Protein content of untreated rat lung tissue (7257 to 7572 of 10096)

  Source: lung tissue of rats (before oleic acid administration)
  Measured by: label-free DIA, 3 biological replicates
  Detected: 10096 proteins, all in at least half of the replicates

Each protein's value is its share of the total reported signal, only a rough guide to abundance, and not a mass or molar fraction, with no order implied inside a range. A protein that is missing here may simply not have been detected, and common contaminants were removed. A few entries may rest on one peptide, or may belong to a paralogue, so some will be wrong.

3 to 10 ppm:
{"gene": "AABR07060971.1", "name": "Ig-like domain-containing protein"}
{"gene": "Abhd1", "name": "Protein ABHD1"}
{"gene": "Abhd17c", "name": "Alpha/beta hydrolase domain-containing protein 17C"}
{"gene": "Abl2", "name": "Tyrosine-protein kinase"}
{"gene": "Acap3", "name": "Arf-GAP with coiled-coil, ANK repeat and PH domain-containing protein"}
{"gene": "Adhfe1", "name": "Hydroxyacid-oxoacid transhydrogenase, mitochondrial"}
{"gene": "Ago3", "name": "Protein argonaute-3"}
{"gene": "Agtr1", "name": "Type-1 angiotensin II receptor A"}
{"gene": "Ahdc1", "name": "AT hook, DNA binding motif, containing 1"}
{"gene": "Ahsa2", "name": "Activator of HSP90 ATPase homolog 2"}
{"gene": "Amy1", "name": "Alpha-amylase"}
{"gene": "Ankrd11", "name": "Ankyrin repeat domain containing 11"}
{"gene": "Arel1", "name": "HECT-type E3 ubiquitin transferase"}
{"gene": "Arid5b", "name": "AT-rich interactive domain-containing protein 5B"}
{"gene": "Asnsd1", "name": "Asparagine synthetase domain-containing protein 1"}
{"gene": "Atp13a2", "name": "ATPase cation transporting 13A2"}
{"gene": "Atp23", "name": "Mitochondrial inner membrane protease ATP23"}
{"gene": "Atrx", "name": "Transcriptional regulator ATRX"}
{"gene": "Atxn3", "name": "Ataxin-3"}
{"gene": "B3galt6", "name": "Hexosyltransferase"}
{"gene": "B9d2", "name": "B9 domain-containing protein 2"}
{"gene": "Bace1", "name": "Beta-secretase 1"}
{"gene": "Bbx", "name": "BBX high mobility group box domain containing"}
{"gene": "Bcl2l11", "name": "Bcl-2-like protein 11"}
{"gene": "Bicral", "name": "BICRA like chromatin remodeling complex associated protein"}
{"gene": "Brd9", "name": "Bromodomain-containing protein 9"}
{"gene": "Bri3", "name": "Membrane protein BRI3"}
{"gene": "Brms1", "name": "Breast cancer metastasis-suppressor 1 homolog"}
{"gene": "Btbd10", "name": "BTB domain containing 10"}
{"gene": "Bud13", "name": "BUD13 homolog"}
{"gene": "C15h14orf119", "name": "Similar to 1700123O20Rik protein"}
{"gene": "C17h5orf24", "name": "Similar to RIKEN cDNA B230219D22"}
{"gene": "C9h6orf226", "name": "RIKEN cDNA 2310039H08 gene"}
{"gene": "Ccdc157", "name": "Coiled-coil domain containing 157"}
{"gene": "Ccdc40", "name": "Coiled-coil domain containing 40"}
{"gene": "Ccdc86", "name": "Coiled-coil domain-containing protein 86"}
{"gene": "Ccdc92", "name": "Coiled-coil domain containing 92"}
{"gene": "Ccl9", "name": "C-C motif chemokine ligand 9"}
{"gene": "Cd5", "name": "T-cell surface glycoprotein CD5"}
{"gene": "Cdca7l", "name": "Cell division cycle-associated 7-like protein"}
{"gene": "Cdkl3", "name": "Cyclin-dependent kinase-like 3"}
{"gene": "Cdkn2aipnl", "name": "CDKN2AIP N-terminal-like protein"}
{"gene": "Cel", "name": "Bile salt-activated lipase"}
{"gene": "Cep192", "name": "Centrosomal protein 192"}
{"gene": "Cep350", "name": "Centrosomal protein 350"}
{"gene": "Ces1e", "name": "Carboxylesterase 1E"}
{"gene": "Cetn3", "name": "Centrin 3"}
{"gene": "Cfap36", "name": "Cilia- and flagella-associated protein 36"}
{"gene": "Clcn5", "name": "H(+)/Cl(-) exchange transporter 5"}
{"gene": "Clic6", "name": "Chloride intracellular channel protein 6"}
{"gene": "Cln5", "name": "CLN5, intracellular trafficking protein"}
{"gene": "Cnot11", "name": "CCR4-NOT transcription complex subunit 11"}
{"gene": "Cnst", "name": "Consortin, connexin sorting protein"}
{"gene": "Coil", "name": "Coilin"}
{"gene": "Cox6a2", "name": "Cytochrome c oxidase subunit 6A2, mitochondrial"}
{"gene": "Cpxm1", "name": "Carboxypeptidase X (M14 family), member 1"}
{"gene": "Cr2", "name": "Complement C3d receptor 2"}
{"gene": "Crb3", "name": "Crumbs cell polarity complex component 3"}
{"gene": "Crocc", "name": "Ciliary rootlet coiled-coil, rootletin"}
{"gene": "Csf2ra", "name": "Colony stimulating factor 2 receptor subunit alpha"}
{"gene": "Cyp2e1", "name": "Cytochrome P450 2E1"}
{"gene": "Cyp39a1", "name": "Cytochrome P450, family 39, subfamily a, polypeptide 1"}
{"gene": "Cyp4x1", "name": "Cytochrome P450 4X1"}
{"gene": "Dact3", "name": "Dishevelled-binding antagonist of beta-catenin 3"}
{"gene": "Dcdc2b", "name": "Doublecortin domain containing 2B"}
{"gene": "Dcp1b", "name": "5'-(N(7)-methylguanosine 5'-triphospho)-[mRNA] hydrolase"}
{"gene": "Ddx51", "name": "ATP-dependent RNA helicase"}
{"gene": "Dennd1c", "name": "DENN domain containing 1C"}
{"gene": "Dgkb", "name": "Diacylglycerol kinase beta"}
{"gene": "Dgke", "name": "Diacylglycerol kinase"}
{"gene": "Dhrs4", "name": "Dehydrogenase/reductase SDR family member 4"}
{"gene": "Dhx57", "name": "DExH-box helicase 57"}
{"gene": "Dnaaf3", "name": "Dynein axonemal assembly factor 3"}
{"gene": "Dnah9", "name": "Dynein, axonemal, heavy chain 9"}
{"gene": "Dpp6", "name": "A-type potassium channel modulatory protein DPP6"}
{"gene": "Dpy19l4", "name": "Dpy-19 like 4"}
{"gene": "Dtwd2", "name": "tRNA-uridine aminocarboxypropyltransferase"}
{"gene": "Dusp16", "name": "protein-serine/threonine phosphatase"}
{"gene": "Dyrk1b", "name": "dual-specificity kinase"}
{"gene": "Dzank1", "name": "Double zinc ribbon and ankyrin repeat-containing protein 1"}
{"gene": "Ears2", "name": "Nondiscriminating glutamyl-tRNA synthetase EARS2, mitochondrial"}
{"gene": "Eif2ak1", "name": "Eukaryotic translation initiation factor 2-alpha kinase 1"}
{"gene": "Elovl7", "name": "Very long chain fatty acid elongase 7"}
{"gene": "Emg1", "name": "EMG1 N1-specific pseudouridine methyltransferase"}
{"gene": "ENSRNOG00000067551", "name": "Ig-like domain-containing protein"}
{"gene": "ENSRNOG00000068816", "name": "Large ribosomal subunit protein mL50"}
{"gene": "ENSRNOG00000069838", "name": "Ig-like domain-containing protein"}
{"gene": "ENSRNOG00000069868", "name": "Ig-like domain-containing protein"}
{"gene": "ENSRNOG00000070189", "name": "Ig-like domain-containing protein"}
{"gene": "Ephb3", "name": "Ephrin type-B receptor 3"}
{"gene": "Ercc2", "name": "General transcription and DNA repair factor IIH helicase subunit XPD"}
{"gene": "Erich5", "name": "Glutamate-rich 5"}
{"gene": "Etfbkmt", "name": "Electron transfer flavoprotein beta subunit lysine methyltransferase"}
{"gene": "Etnk1", "name": "ethanolamine kinase"}
{"gene": "Ets1", "name": "Protein C-ets-1"}
{"gene": "Fam193a", "name": "Family with sequence similarity 193, member A"}
{"gene": "Fam76b", "name": "Protein FAM76B"}
{"gene": "Fbxw5", "name": "F-box/WD repeat-containing protein 5"}
{"gene": "Fdft1", "name": "Squalene synthase"}
{"gene": "Fis1", "name": "Mitochondrial fission 1 protein"}
{"gene": "Frmd4b", "name": "FERM domain containing 4B"}
{"gene": "Fxyd3", "name": "FXYD domain-containing ion transport regulator 3"}
{"gene": "Galnt10", "name": "Polypeptide N-acetylgalactosaminyltransferase 10"}
{"gene": "Gapdh-ps1", "name": "Peptidyl-cysteine S-nitrosylase GAPDH"}
{"gene": "Gdap2", "name": "Ganglioside-induced differentiation-associated-protein 2"}
{"gene": "Gemin7", "name": "Gem (nuclear organelle) associated protein 7-like 1"}
{"gene": "Gli2", "name": "GLI family zinc finger 2"}
{"gene": "Gng8", "name": "Guanine nucleotide-binding protein G(I)/G(S)/G(O) subunit gamma-8"}
{"gene": "Gnpda2", "name": "Glucosamine-6-phosphate isomerase"}
{"gene": "Gpatch11", "name": "G patch domain-containing protein 11"}
{"gene": "Gramd2a", "name": "GRAM domain containing 2A"}
{"gene": "Gsta5", "name": "Glutathione S-transferase alpha-5"}
{"gene": "Gtf2h1", "name": "General transcription factor IIH subunit 1"}
{"gene": "Hat1", "name": "Histone acetyltransferase type B catalytic subunit"}
{"gene": "Haus2", "name": "HAUS augmin like complex subunit 2"}
{"gene": "Hax1", "name": "HCLS1-associated protein X-1"}
{"gene": "Hgd", "name": "Homogentisate 1,2-dioxygenase"}
{"gene": "Hsf1", "name": "Heat shock transcription factor 1"}
{"gene": "Il18bp", "name": "Interleukin 18 binding protein"}
{"gene": "Imp4", "name": "U3 small nucleolar ribonucleoprotein protein IMP4"}
{"gene": "Ing4", "name": "Inhibitor of growth protein"}
{"gene": "Ip6k1", "name": "Inositol hexakisphosphate kinase 1"}
{"gene": "Irf5", "name": "Interferon regulatory factor 5"}
{"gene": "Itprip", "name": "Inositol 1,4,5-trisphosphate receptor-interacting protein"}
{"gene": "Jmy", "name": "Junction mediating and regulatory protein, p53 cofactor"}
{"gene": "Katnip", "name": "Katanin interacting protein"}
{"gene": "Kcnj5", "name": "G protein-activated inward rectifier potassium channel 4"}
{"gene": "Kdm3a", "name": "Lysine-specific demethylase 3A"}
{"gene": "Kdm4a", "name": "[histone H3]-trimethyl-L-lysine(9) demethylase"}
{"gene": "Khdrbs3", "name": "KH domain-containing, RNA-binding, signal transduction-associated protein 3"}
{"gene": "Kif15", "name": "Kinesin-like protein KIF15"}
{"gene": "Kif3b", "name": "Kinesin-like protein"}
{"gene": "Kif3c", "name": "Kinesin-like protein KIF3C"}
{"gene": "Klf2", "name": "Krueppel-like factor 2"}
{"gene": "Krit1", "name": "KRIT1, ankyrin repeat containing"}
{"gene": "Lcat", "name": "Phosphatidylcholine-sterol acyltransferase"}
{"gene": "Ldhd", "name": "D-lactate dehydrogenase (cytochrome)"}
{"gene": "Leprot", "name": "Leptin receptor gene-related protein"}
{"gene": "Lig4", "name": "DNA ligase"}
{"gene": "Lilrb3l", "name": "Leukocyte immunoglobulin-like receptor subfamily B member 3-like"}
{"gene": "Lipt1", "name": "Lipoyltransferase 1"}
{"gene": "Lix1l", "name": "LIX1-like protein"}
{"gene": "Lst1", "name": "Leukocyte specific transcript 1"}
{"gene": "Lurap1", "name": "Leucine rich adaptor protein 1"}
{"gene": "Lztr1", "name": "Leucine-zipper-like transcription regulator 1"}
{"gene": "Maip1", "name": "m-AAA protease-interacting protein 1, mitochondrial"}
{"gene": "Manea", "name": "Glycoprotein endo-alpha-1,2-mannosidase"}
{"gene": "Mark1", "name": "Serine/threonine-protein kinase MARK1"}
{"gene": "Mcrs1", "name": "Microspherule protein 1"}
{"gene": "Mdk", "name": "Midkine"}
{"gene": "Med19", "name": "Mediator of RNA polymerase II transcription subunit 19"}
{"gene": "Med6", "name": "Mediator of RNA polymerase II transcription subunit 6"}
{"gene": "Mef2a", "name": "Myocyte-specific enhancer factor 2A"}
{"gene": "Mettl1", "name": "tRNA (guanine-N(7)-)-methyltransferase"}
{"gene": "Mettl2", "name": "tRNA N(3)-methylcytidine methyltransferase"}
{"gene": "Mindy3", "name": "Ubiquitin carboxyl-terminal hydrolase MINDY"}
{"gene": "Mindy4", "name": "Ubiquitin carboxyl-terminal hydrolase MINDY"}
{"gene": "Mocs2", "name": "Molybdopterin synthase catalytic subunit"}
{"gene": "Mpped2", "name": "Metallophosphoesterase MPPED2"}
{"gene": "Mrpl34", "name": "Large ribosomal subunit protein bL34m"}
{"gene": "Mrrf", "name": "Ribosome-recycling factor, mitochondrial"}
{"gene": "Mx2", "name": "Interferon-induced GTP-binding protein Mx2"}
{"gene": "Naf1", "name": "H/ACA ribonucleoprotein complex non-core subunit NAF1"}
{"gene": "Ncapg2", "name": "Non-SMC condensin II complex, subunit G2"}
{"gene": "Ndufaf5", "name": "Arginine-hydroxylase NDUFAF5, mitochondrial"}
{"gene": "Neurl4", "name": "Neuralized E3 ubiquitin protein ligase 4"}
{"gene": "Nfatc2", "name": "Nuclear factor of activated T-cells 2"}
{"gene": "Nkrf", "name": "NFKB repressing factor"}
{"gene": "Nkx2-1", "name": "Homeobox protein Nkx-2.1"}
{"gene": "Nlrc3", "name": "NLR family, CARD domain containing 3"}
{"gene": "Nmrk1", "name": "Nicotinamide riboside kinase 1"}
{"gene": "Nnat", "name": "Neuronatin"}
{"gene": "Nob1", "name": "RNA-binding protein NOB1"}
{"gene": "Nol9", "name": "Nucleolar protein 9"}
{"gene": "Nom1", "name": "Nucleolar protein with MIF4G domain 1"}
{"gene": "Nox4", "name": "NADPH oxidase 4"}
{"gene": "Nphp1", "name": "Nephrocystin 1"}
{"gene": "Nudt1", "name": "Oxidized purine nucleoside triphosphate hydrolase"}
{"gene": "Nup62", "name": "Nuclear pore glycoprotein p62"}
{"gene": "Obscn", "name": "non-specific serine/threonine protein kinase"}
{"gene": "Oma1", "name": "Metalloendopeptidase OMA1, mitochondrial"}
{"gene": "Ostm1", "name": "Osteoclastogenesis associated transmembrane protein 1"}
{"gene": "Oxa1l", "name": "OXA1L, mitochondrial inner membrane protein"}
{"gene": "Paip2", "name": "Polyadenylate-binding protein-interacting protein 2"}
{"gene": "Paqr7", "name": "Progestin and adipoQ receptor family member 7"}
{"gene": "Pcdhb7", "name": "Protocadherin beta 7"}
{"gene": "Pcgf2", "name": "Pcgf2 protein"}
{"gene": "Pck1", "name": "Phosphoenolpyruvate carboxykinase, cytosolic [GTP]"}
{"gene": "Pcnt", "name": "Pericentrin"}
{"gene": "Pcnx3", "name": "Pecanex-like protein"}
{"gene": "Pde1a", "name": "Phosphodiesterase"}
{"gene": "Pear1", "name": "Platelet endothelial aggregation receptor 1"}
{"gene": "Peds1", "name": "Plasmanylethanolamine desaturase 1"}
{"gene": "Pex3", "name": "Peroxisomal biogenesis factor 3"}
{"gene": "Pigk", "name": "GPI-anchor transamidase"}
{"gene": "Pik3c2b", "name": "Phosphatidylinositol-4-phosphate 3-kinase, catalytic subunit type 2 beta"}
{"gene": "Pik3r6", "name": "Phosphoinositide-3-kinase, regulatory subunit 6"}
{"gene": "Plac9", "name": "Placenta associated 9"}
{"gene": "Plekhg1", "name": "Pleckstrin homology and RhoGEF domain containing G1"}
{"gene": "Plpp1", "name": "Phospholipid phosphatase 1"}
{"gene": "Plxnc1", "name": "Plexin C1"}
{"gene": "Poli", "name": "DNA polymerase iota"}
{"gene": "Polr1b", "name": "DNA-directed RNA polymerase I subunit RPA2"}
{"gene": "Pot1", "name": "Protection of telomeres protein 1"}
{"gene": "Ppan", "name": "Peter pan homolog"}
{"gene": "Ppm1l", "name": "Protein phosphatase, Mg2+/Mn2+ dependent, 1L"}
{"gene": "Prkx", "name": "Protein kinase cAMP-dependent X-linked catalytic subunit"}
{"gene": "Prpf40b", "name": "Pre-mRNA processing factor 40 homolog B"}
{"gene": "Pus7l", "name": "Pseudouridine synthase 7 like"}
{"gene": "Pusl1", "name": "tRNA pseudouridine synthase"}
{"gene": "Pxylp1", "name": "2-phosphoxylose phosphatase 1"}
{"gene": "Rab30", "name": "RAB30, member RAS oncogene family"}
{"gene": "Rasa4", "name": "RAS p21 protein activator 4"}
{"gene": "Rbm7", "name": "RNA binding motif protein 7"}
{"gene": "Rbmx2", "name": "RNA-binding motif protein, X-linked 2"}
{"gene": "Rcc1l", "name": "RCC1 like"}
{"gene": "Rerg", "name": "small monomeric GTPase"}
{"gene": "Rgs18", "name": "Regulator of G-protein signaling 18"}
{"gene": "Rgs7bp", "name": "Regulator of G-protein signaling 7-binding protein"}
{"gene": "Rhbg", "name": "Ammonium transporter Rh type B"}
{"gene": "Ripk3", "name": "Receptor-interacting serine/threonine-protein kinase 3"}
{"gene": "Rnf141", "name": "RING finger protein 141"}
{"gene": "Rnls", "name": "Renalase"}
{"gene": "Rnpc3", "name": "RNA-binding region-containing protein 3"}
{"gene": "Rpf2", "name": "Ribosome production factor 2 homolog"}
{"gene": "Rpp14", "name": "Ribonuclease P/MRP subunit p14"}
{"gene": "Rps6kb2", "name": "Ribosomal protein S6 kinase"}
{"gene": "Rreb1", "name": "Ras responsive element binding protein 1"}
{"gene": "Rrp36", "name": "rRNA biogenesis protein RRP36"}
{"gene": "Rsbn1l", "name": "Round spermatid basic protein 1-like"}
{"gene": "Rsph9", "name": "Radial spoke head protein 9 homolog"}
{"gene": "Rsrc1", "name": "Serine/Arginine-related protein 53"}
{"gene": "Scd2", "name": "Stearoyl-CoA desaturase 2"}
{"gene": "Scgb3a1", "name": "Secretoglobin, family 3A, member 1"}
{"gene": "Schip1", "name": "Schwannomin interacting protein 1"}
{"gene": "Sel1l3", "name": "SEL1L family member 3"}
{"gene": "Sell", "name": "L-selectin"}
{"gene": "Sema4c", "name": "Semaphorin 4C"}
{"gene": "Sh2d7", "name": "SH2 domain containing 7"}
{"gene": "Sh3rf1", "name": "E3 ubiquitin-protein ligase SH3RF1"}
{"gene": "Shkbp1", "name": "SH3KBP1-binding protein 1"}
{"gene": "Shprh", "name": "SNF2 histone linker PHD RING helicase"}
{"gene": "Slc14a1", "name": "Urea transporter 1"}
{"gene": "Slc16a9", "name": "Monocarboxylate transporter 9"}
{"gene": "Slc25a42", "name": "Mitochondrial coenzyme A transporter SLC25A42"}
{"gene": "Slc2a1", "name": "Solute carrier family 2, facilitated glucose transporter member 1"}
{"gene": "Slc2a13", "name": "Proton myo-inositol cotransporter"}
{"gene": "Slc30a6", "name": "Solute carrier family 30 member 6"}
{"gene": "Slc35a3", "name": "UDP-N-acetylglucosamine transporter"}
{"gene": "Slc35e1", "name": "Solute carrier family 35 member E1"}
{"gene": "Slc39a13", "name": "Zinc transporter ZIP13"}
{"gene": "Smarcd3", "name": "SWI/SNF related, matrix associated, actin dependent regulator of chromatin, subfamily d, member 3"}
{"gene": "Smim19", "name": "Small integral membrane protein 19"}
{"gene": "Smn1", "name": "Survival motor neuron protein"}
{"gene": "Smyd1", "name": "[histone H3]-lysine(4) N-trimethyltransferase"}
{"gene": "Snap47", "name": "Synaptosomal-associated protein 47"}
{"gene": "Spag17", "name": "Sperm associated antigen 17"}
{"gene": "Spag6l", "name": "Sperm associated antigen 6"}
{"gene": "Sphk1", "name": "Sphingosine kinase 1"}
{"gene": "Stk25", "name": "non-specific serine/threonine protein kinase"}
{"gene": "Supt3h", "name": "SPT3 homolog, SAGA and STAGA complex component"}
{"gene": "Syne3", "name": "Spectrin repeat containing, nuclear envelope family member 3"}
{"gene": "Tada1", "name": "Transcriptional adapter 1"}
{"gene": "Taf1", "name": "Transcription initiation factor TFIID subunit"}
{"gene": "Tarbp2", "name": "RISC-loading complex subunit TARBP2"}
{"gene": "Tctn1", "name": "Tectonic family member 1"}
{"gene": "Tet3", "name": "Methylcytosine dioxygenase TET"}
{"gene": "Them7", "name": "Thioesterase superfamily member 7"}
{"gene": "Timm10b", "name": "Mitochondrial import inner membrane translocase subunit Tim10 B"}
{"gene": "Tlr2", "name": "Toll-like receptor 2"}
{"gene": "Tmem102", "name": "Transmembrane protein 102"}
{"gene": "Tmem176b", "name": "Transmembrane protein 176B"}
{"gene": "Tmem181", "name": "Transmembrane protein 181"}
{"gene": "Tmem242", "name": "Transmembrane protein 242"}
{"gene": "Tmem254", "name": "Transmembrane protein 254"}
{"gene": "Tmem59", "name": "Transmembrane protein 59"}
{"gene": "Tnfrsf1a", "name": "Tumor necrosis factor receptor superfamily member 1A"}
{"gene": "Treml1", "name": "Triggering receptor expressed on myeloid cells-like 1"}
{"gene": "Trim27", "name": "RING-type E3 ubiquitin transferase"}
{"gene": "Trim41", "name": "Tripartite motif-containing 41"}
{"gene": "Trip4", "name": "Thyroid hormone receptor interactor 4"}
{"gene": "Trmt11", "name": "tRNA (guanine(10)-N(2))-methyltransferase TRMT11"}
{"gene": "Tsc1", "name": "Hamartin"}
{"gene": "Tsc22d2", "name": "TSC22 domain family, member 2"}
{"gene": "Ttc13", "name": "Tetratricopeptide repeat domain 13"}
{"gene": "Ttc21b", "name": "Tetratricopeptide repeat domain 21B"}
{"gene": "Ttc7a", "name": "Tetratricopeptide repeat domain 7A"}
{"gene": "Ube3b", "name": "Ubiquitin protein ligase E3B"}
{"gene": "Ugcg", "name": "Ceramide glucosyltransferase"}
{"gene": "Urb1", "name": "URB1 ribosome biogenesis homolog"}
{"gene": "Usp12", "name": "Ubiquitin carboxyl-terminal hydrolase 12"}
{"gene": "Usp28", "name": "Ubiquitin carboxyl-terminal hydrolase 28"}
{"gene": "Usp34", "name": "ubiquitinyl hydrolase 1"}
{"gene": "Ust", "name": "Uronyl-2-sulfotransferase"}
{"gene": "Vmac", "name": "Vimentin-type intermediate filament-associated coiled-coil protein"}
{"gene": "Wdr24", "name": "GATOR2 complex protein WDR24"}
{"gene": "Wrap53", "name": "Telomerase Cajal body protein 1"}
{"gene": "Wtip", "name": "WT1 interacting protein"}
{"gene": "Wwox", "name": "WW domain-containing oxidoreductase"}
{"gene": "Wwtr1", "name": "WW domain containing transcription regulator 1"}
{"gene": "Xpr1", "name": "Solute carrier family 53 member 1"}
{"gene": "Zbtb22", "name": "Zinc finger and BTB domain containing 22"}
{"gene": "Zbtb4", "name": "Zinc finger and BTB domain-containing protein 4"}
{"gene": "Zc3h7a", "name": "Zinc finger CCCH type containing 7 A"}
{"gene": "Zeb1", "name": "Zinc finger E-box-binding homeobox 1"}
{"gene": "Zfand3", "name": "AN1-type zinc finger protein 3"}
{"gene": "Zfp185", "name": "Zinc finger protein 185"}
{"gene": "Zfp36l2", "name": "mRNA decay activator protein ZFP36"}
{"gene": "Zfp428", "name": "Zinc finger protein 428"}
{"gene": "Zfp503", "name": "Zinc finger protein 503"}
{"gene": "Zfp608", "name": "Zinc finger protein 608"}
{"gene": "Zfp619l1", "name": "Zinc finger protein 845-like"}
{"gene": "Zfp687", "name": "Zinc finger protein 687"}
{"gene": "Zfyve27", "name": "Protrudin"}
{"gene": "Znf467", "name": "Zinc finger protein 467"}
{"gene": "Znf652", "name": "Zinc finger protein 652"}